Os10g0456500 (Os10g0456500 protein), Oryza sativa

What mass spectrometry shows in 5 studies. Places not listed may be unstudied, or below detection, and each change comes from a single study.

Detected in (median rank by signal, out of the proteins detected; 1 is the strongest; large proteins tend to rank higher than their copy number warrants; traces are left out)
- shoot (Oryza sativa with Rhizoctonia solani) [no. 1500 of 4300 (1 study)]
- shoot [no. 1600 of 4300 (1 study)]
- seedling [no. 1900 of 4200 (1 study)]
- leaf [no. 3100 of 7500 (3 studies, 2900 to 3400)]

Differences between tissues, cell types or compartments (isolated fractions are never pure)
- seed vs leaf, in Oryza sativa: 2.4× lower (n=3)